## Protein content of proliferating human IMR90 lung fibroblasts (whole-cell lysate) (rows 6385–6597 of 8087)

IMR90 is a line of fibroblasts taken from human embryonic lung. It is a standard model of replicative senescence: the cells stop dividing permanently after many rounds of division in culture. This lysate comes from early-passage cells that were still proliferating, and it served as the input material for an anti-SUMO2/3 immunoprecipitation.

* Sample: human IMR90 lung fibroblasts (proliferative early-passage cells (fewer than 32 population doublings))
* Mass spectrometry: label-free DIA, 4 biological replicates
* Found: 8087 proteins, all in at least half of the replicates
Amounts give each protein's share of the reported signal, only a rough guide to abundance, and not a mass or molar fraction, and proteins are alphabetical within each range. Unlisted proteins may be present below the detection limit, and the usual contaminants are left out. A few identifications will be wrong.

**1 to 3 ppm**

| Gene name | Protein id | Protein name |
| --- | --- | --- |
| A0A1W2PQ13 | A0A1W2PQ13 | Major facilitator superfamily domain containing 14A |
| ABCB6 | Q9NP58 | ATP-binding cassette sub-family B member 6 |
| ABHD5 | Q8WTS1 | 1-acylglycerol-3-phosphate O-acyltransferase ABHD5 |
| ACP6 | Q9NPH0 | Lysophosphatidic acid phosphatase type 6 |
| ADGRG6 | Q86SQ4 | Adhesion G-protein coupled receptor G6 |
| ADO | Q96SZ5 | 2-aminoethanethiol dioxygenase |
| AGA | P20933 | N(4)-(beta-N-acetylglucosaminyl)-L-asparaginase |
| AHR | P35869 | Aryl hydrocarbon receptor |
| ANGEL2 | Q5VTE6 | Protein angel homolog 2 |
| APH1A | Q96BI3 | Gamma-secretase subunit APH-1A |
| ARB2A | Q8WUF8 | Cotranscriptional regulator ARB2A |
| ARHGAP29 | Q52LW3 | Rho GTPase-activating protein 29 |
| ARNT | P27540 | Aryl hydrocarbon receptor nuclear translocator |
| ARSJ | Q5FYB0 | Arylsulfatase J |
| ATG13 | O75143 | Autophagy-related protein 13 |
| ATP11A | P98196 | Phospholipid-transporting ATPase IH |
| ATP11B | Q9Y2G3 | Phospholipid-transporting ATPase IF |
| AZI2 | Q9H6S1 | 5-azacytidine-induced protein 2 |
| B3GALNT1 | O75752 | UDP-GalNAc:beta-1,3-N-acetylgalactosaminyltransferase 1 |
| BAZ2B | Q9UIF8 | Bromodomain adjacent to zinc finger domain protein 2B |
| BLTP1 | A0A7P0T938 | Bridge-like lipid transfer protein family member 1 |
| BLTP2 | Q14667 | Bridge-like lipid transfer protein family member 2 |
| BMPR1A | P36894 | Bone morphogenetic protein receptor type-1A |
| BNIP3L | O60238 | BCL2/adenovirus E1B 19 kDa protein-interacting protein 3-like |
| C1D | J3KPZ4 | Nuclear nucleic acid-binding protein C1D |
| C1orf52 | Q8N6N3 | UPF0690 protein C1orf52 |
| CCDC167 | Q9P0B6 | Coiled-coil domain-containing protein 167 |
| CD274 | Q9NZQ7 | Programmed cell death 1 ligand 1 |
| CDC42EP5 | Q6NZY7 | Cdc42 effector protein 5 |
| CEBPZOS | A8MTT3 | Protein CEBPZOS |
| CENPT | Q96BT3 | Centromere protein T |
| CFAP97 | Q9P2B7 | Cilia- and flagella-associated protein 97 |
| CHKA | P35790 | Choline kinase alpha |
| CLSPN | Q9HAW4 | Claspin |
| COA6 | Q5JTJ3 | Cytochrome c oxidase assembly factor 6 homolog |
| COQ10B | Q9H8M1 | Coenzyme Q-binding protein COQ10 homolog B, mitochondrial |
| CORO2A | Q92828 | Coronin-2A |
| COX18 | Q8N8Q8 | Cytochrome c oxidase assembly protein COX18, mitochondrial |
| CSDC2 | Q9Y534 | Cold shock domain-containing protein C2 |
| CTTNBP2 | Q8WZ74 | Cortactin-binding protein 2 |
| CTU1 | Q7Z7A3 | Cytoplasmic tRNA 2-thiolation protein 1 |
| CUTC | Q9NTM9 | Copper homeostasis protein cutC homolog |
| CYB5R4 | Q7L1T6 | Cytochrome b5 reductase 4 |
| DAXX | Q9UER7 | Death domain-associated protein 6 |
| DHDDS | Q86SQ9 | Dehydrodolichyl diphosphate synthase complex subunit DHDDS |
| DLG3 | Q92796 | Disks large homolog 3 |
| DMAC2L | Q99766 | ATP synthase subunit s, mitochondrial |
| DSN1 | Q9H410 | Kinetochore-associated protein DSN1 homolog |
| DTL | Q9NZJ0 | Denticleless protein homolog |
| DTWD2 | Q8NBA8 | tRNA-uridine aminocarboxypropyltransferase 2 |
| DTX2 | Q86UW9 | Probable E3 ubiquitin-protein ligase DTX2 |
| DUSP14 | O95147 | Dual specificity protein phosphatase 14 |
| DYNLT2B | Q8WW35 | Dynein light chain Tctex-type protein 2B |
| ECT2 | Q9H8V3 | Protein ECT2 |
| EDNRA | P25101 | Endothelin-1 receptor |
| EDRF1 | Q3B7T1 | Erythroid differentiation-related factor 1 |
| EFCAB14 | O75071 | EF-hand calcium-binding domain-containing protein 14 |
| ELOVL4 | Q9GZR5 | Very long chain fatty acid elongase 4 |
| ERF | P50548 | ETS domain-containing transcription factor ERF |
| EVA1B | Q9NVM1 | Protein eva-1 homolog B |
| F13A1 | P00488 | Coagulation factor XIII A chain |
| FAM219B | Q5XKK7 | Protein FAM219B |
| FAM83D | Q9H4H8 | Protein FAM83D |
| FAM98C | Q17RN3 | Protein FAM98C |
| FBLN5 | Q9UBX5 | Fibulin-5 |
| FBXO11 | Q86XK2 | F-box only protein 11 |
| FBXO9 | Q9UK97 | F-box only protein 9 |
| FEM1C | Q96JP0 | Protein fem-1 homolog C |
| FERRY3 | Q9NQ89 | Ferry endosomal RAB5 effector complex subunit 3 |
| FLRT2 | O43155 | Leucine-rich repeat transmembrane protein FLRT2 |
| FOXF1 | Q12946 | Forkhead box protein F1 |
| GATB | O75879 | Glutamyl-tRNA(Gln) amidotransferase subunit B, mitochondrial |
| GCA | P28676 | Grancalcin |
| GCAT | O75600 | 2-amino-3-ketobutyrate coenzyme A ligase, mitochondrial |
| GEMIN6 | Q8WXD5 | Gem-associated protein 6 |
| GFER | P55789 | FAD-linked sulfhydryl oxidase ALR |
| GIGYF1 | O75420 | GRB10-interacting GYF protein 1 |
| GLCCI1 | Q86VQ1 | Glucocorticoid-induced transcript 1 protein |
| GLIPR1 | P48060 | Glioma pathogenesis-related protein 1 |
| GMEB2 | Q9UKD1 | Glucocorticoid modulatory element-binding protein 2 |
| GNPTAB | Q3T906 | N-acetylglucosamine-1-phosphotransferase subunits alpha/beta |
| GON4L | Q3T8J9 | GON-4-like protein |
| GPN2 | Q9H9Y4 | GPN-loop GTPase 2 |
| H3BMM0 | H3BMM0 | Ubiquitin-conjugating enzyme E2 W |
| HS6ST1 | O60243 | Heparan-sulfate 6-O-sulfotransferase 1 |
| INCENP | Q9NQS7 | Inner centromere protein |
| IRF9 | Q00978 | Interferon regulatory factor 9 |
| IVNS1ABP | Q9Y6Y0 | Influenza virus NS1A-binding protein |
| KAT5 | Q92993 | Histone acetyltransferase KAT5 |
| KATNIP | O60303 | Katanin-interacting protein |
| KDM4A | O75164 | Lysine-specific demethylase 4A |
| KHDC4 | Q7Z7F0 | KH homology domain-containing protein 4 |
| KHNYN | O15037 | Protein KHNYN |
| KIAA1143 | Q96AT1 | Uncharacterized protein KIAA1143 |
| LATS1 | O95835 | Serine/threonine-protein kinase LATS1 |
| LRRC42 | Q9Y546 | Leucine-rich repeat-containing protein 42 |
| LYN | P07948 | Tyrosine-protein kinase Lyn |
| MAGI2 | Q86UL8 | Membrane-associated guanylate kinase, WW and PDZ domain-containing protein 2 |
| MAGI3 | Q5TCQ9 | Membrane-associated guanylate kinase, WW and PDZ domain-containing protein 3 |
| MAP4K3 | Q8IVH8 | Mitogen-activated protein kinase kinase kinase kinase 3 |
| MCUB | Q9NWR8 | Calcium uniporter regulatory subunit MCUb, mitochondrial |
| MDFIC | Q9P1T7 | MyoD family inhibitor domain-containing protein |
| MFSD8 | Q8NHS3 | Major facilitator superfamily domain-containing protein 8 |
| MMTAG2 | Q9BU76 | Multiple myeloma tumor-associated protein 2 |
| MOCS3 | O95396 | Adenylyltransferase and sulfurtransferase MOCS3 |
| MRFAP1 | Q9Y605 | MORF4 family-associated protein 1 |
| MYSM1 | Q5VVJ2 | Deubiquitinase MYSM1 |
| NABP2 | Q9BQ15 | SOSS complex subunit B1 |
| NACC2 | Q96BF6 | Nucleus accumbens-associated protein 2 |
| NCOA2 | Q15596 | Nuclear receptor coactivator 2 |
| NFYA | P23511 | Nuclear transcription factor Y subunit alpha |
| NHEJ1 | Q9H9Q4 | Non-homologous end-joining factor 1 |
| NOL12 | Q9UGY1 | Nucleolar protein 12 |
| NPDC1 | Q9NQX5 | Neural proliferation differentiation and control protein 1 |
| NR2C2AP | Q86WQ0 | Nuclear receptor 2C2-associated protein |
| NRBP2 | Q9NSY0 | Nuclear receptor-binding protein 2 |
| NSD3 | Q9BZ95 | Histone-lysine N-methyltransferase NSD3 |
| NSUN6 | Q8TEA1 | tRNA (cytosine(72)-C(5))-methyltransferase NSUN6 |
| NUDT18 | Q6ZVK8 | 8-oxo-dGDP phosphatase NUDT18 |
| OFD1 | O75665 | Centriole and centriolar satellite protein OFD1 |
| OGFOD2 | Q6N063 | 2-oxoglutarate and iron-dependent oxygenase domain-containing protein 2 |
| OSGEPL1 | Q9H4B0 | tRNA N6-adenosine threonylcarbamoyltransferase, mitochondrial |
| P4HTM | Q9NXG6 | Transmembrane prolyl 4-hydroxylase |
| PARD3B | Q8TEW8 | Partitioning defective 3 homolog B |
| PCF11 | O94913 | Pre-mRNA cleavage complex 2 protein Pcf11 |
| PCMTD1 | Q96MG8 | Protein-L-isoaspartate O-methyltransferase domain-containing protein 1 |
| PDZD11 | Q5EBL8 | PDZ domain-containing protein 11 |
| PGS1 | Q32NB8 | CDP-diacylglycerol--glycerol-3-phosphate 3-phosphatidyltransferase, mitochondrial |
| PHYH | O14832 | Phytanoyl-CoA dioxygenase, peroxisomal |
| PLEKHA1 | Q9HB21 | Pleckstrin homology domain-containing family A member 1 |
| POMGNT1 | Q8WZA1 | Protein O-linked-mannose beta-1,2-N-acetylglucosaminyltransferase 1 |
| POMT1 | Q9Y6A1 | Protein O-mannosyl-transferase 1 |
| PORCN | Q9H237 | Protein-serine O-palmitoleoyltransferase porcupine |
| POU2F1 | P14859 | POU domain, class 2, transcription factor 1 |
| PTPN21 | Q16825 | Tyrosine-protein phosphatase non-receptor type 21 |
| PYGO2 | Q9BRQ0 | Pygopus homolog 2 |
| R3HCC1 | Q9Y3T6 | R3H and coiled-coil domain-containing protein 1 |
| RAB30 | Q15771 | Ras-related protein Rab-30 |
| RALGAPA1 | A0A1B0GUI1 | Ral GTPase activating protein catalytic subunit alpha 1 |
| RALGAPB | Q86X10 | Ral GTPase-activating protein subunit beta |
| RANGRF | Q9HD47 | Ran guanine nucleotide release factor |
| RBIS | Q8N0T1 | Ribosomal biogenesis factor |
| RC3H1 | Q5TC82 | Roquin-1 |
| RCAN1 | P53805 | Calcipressin-1 |
| REPIN1 | Q9BWE0 | DNA-binding protein REPIN1 |
| RGS3 | P49796 | Regulator of G-protein signaling 3 |
| RHOQ | P17081 | Rho-related GTP-binding protein RhoQ |
| RNF13 | O43567 | E3 ubiquitin-protein ligase RNF13 |
| RNF220 | Q5VTB9 | E3 ubiquitin-protein ligase RNF220 |
| ROR1 | Q01973 | Inactive tyrosine-protein kinase transmembrane receptor ROR1 |
| RPUSD3 | Q6P087 | Mitochondrial mRNA pseudouridine synthase RPUSD3 |
| SAMD8 | Q96LT4 | Sphingomyelin synthase-related protein 1 |
| SCLT1 | Q96NL6 | Sodium channel and clathrin linker 1 |
| SCYL3 | Q8IZE3 | Protein-associating with the carboxyl-terminal domain of ezrin |
| SETD1A | O15047 | Histone-lysine N-methyltransferase SETD1A |
| SLC12A7 | Q9Y666 | Solute carrier family 12 member 7 |
| SLC25A40 | Q8TBP6 | Mitochondrial glutathione transporter SLC25A40 |
| SLC26A11 | Q86WA9 | Sodium-independent sulfate anion transporter |
| SLC2A6 | Q9UGQ3 | Solute carrier family 2, facilitated glucose transporter member 6 |
| SLC35D1 | Q9NTN3 | Nucleotide sugar transporter SLC35D1 |
| SMARCD3 | Q6STE5 | SWI/SNF-related matrix-associated actin-dependent regulator of chromatin subfamily D member 3 |
| SMDT1 | Q9H4I9 | Essential MCU regulator, mitochondrial |
| SMIM20 | Q8N5G0 | Small integral membrane protein 20 |
| SNX16 | P57768 | Sorting nexin-16 |
| SNX30 | Q5VWJ9 | Sorting nexin-30 |
| SOWAHC | Q53LP3 | Ankyrin repeat domain-containing protein SOWAHC |
| SSX2IP | Q9Y2D8 | Afadin- and alpha-actinin-binding protein |
| STK11 | Q15831 | Serine/threonine-protein kinase STK11 |
| STK38L | Q9Y2H1 | Serine/threonine-protein kinase 38-like |
| STRBP | Q96SI9 | Spermatid perinuclear RNA-binding protein |
| STXBP2 | Q15833 | Syntaxin-binding protein 2 |
| STYX | Q8WUJ0 | Serine/threonine/tyrosine-interacting protein |
| SVIP | Q8NHG7 | Small VCP/p97-interacting protein |
| TARS3 | A2RTX5 | Threonine--tRNA ligase 2, cytoplasmic |
| TASOR2 | Q5VWN6 | Protein TASOR 2 |
| TBC1D7 | Q9P0N9 | TBC1 domain family member 7 |
| TBXAS1 | P24557 | Thromboxane-A synthase |
| TFDP1 | Q14186 | Transcription factor Dp-1 |
| TGFB2 | P61812 | Transforming growth factor beta-2 proprotein |
| THAP12 | O43422 | 52 kDa repressor of the inhibitor of the protein kinase |
| TICAM1 | Q8IUC6 | TIR domain-containing adapter molecule 1 |
| TLE4 | Q04727 | Transducin-like enhancer protein 4 |
| TMEM184C | Q9NVA4 | Transmembrane protein 184C |
| TMEM68 | Q96MH6 | DGAT1/2-independent enzyme synthesizing storage lipids |
| TNFAIP3 | P21580 | Tumor necrosis factor alpha-induced protein 3 |
| TNK2 | Q07912 | Activated CDC42 kinase 1 |
| TOMM40L | Q969M1 | Mitochondrial import receptor subunit TOM40B |
| TPD52L1 | Q16890 | Tumor protein D53 |
| TRAPPC9 | Q96Q05 | Trafficking protein particle complex subunit 9 |
| TRIM65 | Q6PJ69 | E3 ubiquitin-protein ligase TRIM65 |
| TRMT11 | Q7Z4G4 | tRNA (guanine(10)-N(2))-methyltransferase TRMT11 |
| TRO | Q12816 | Trophinin |
| TRPC4AP | Q8TEL6 | Short transient receptor potential channel 4-associated protein |
| TRPV4 | Q9HBA0 | Transient receptor potential cation channel subfamily V member 4 |
| TSEN15 | Q8WW01 | tRNA-splicing endonuclease subunit Sen15 |
| TSHZ3 | Q63HK5 | Teashirt homolog 3 |
| TSPAN14 | Q8NG11 | Tetraspanin-14 |
| UNC119 | Q13432 | Protein unc-119 homolog A |
| UQCRH | P07919 | Cytochrome b-c1 complex subunit 6, mitochondrial |
| USP28 | Q96RU2 | Ubiquitin carboxyl-terminal hydrolase 28 |
| USP40 | A0A7I2YQ75 | Ubiquitin carboxyl-terminal hydrolase 40 |
| WDTC1 | Q8N5D0 | WD and tetratricopeptide repeats protein 1 |
| WNT5B | Q9H1J7 | Protein Wnt-5b |
| ZBTB2 | Q8N680 | Zinc finger and BTB domain-containing protein 2 |
| ZC3H12C | Q9C0D7 | Probable ribonuclease ZC3H12C |
| ZCRB1 | Q8TBF4 | Zinc finger CCHC-type and RNA-binding motif-containing protein 1 |
| ZDHHC21 | Q8IVQ6 | Palmitoyltransferase ZDHHC21 |
| ZEB2 | O60315 | Zinc finger E-box-binding homeobox 2 |
| ZMYM2 | Q9UBW7 | Zinc finger MYM-type protein 2 |
| ZNF217 | O75362 | Zinc finger protein 217 |
| ZNF24 | P17028 | Zinc finger protein 24 |
| ZNF516 | Q92618 | Zinc finger protein 516 |
| ZNF629 | Q9UEG4 | Zinc finger protein 629 |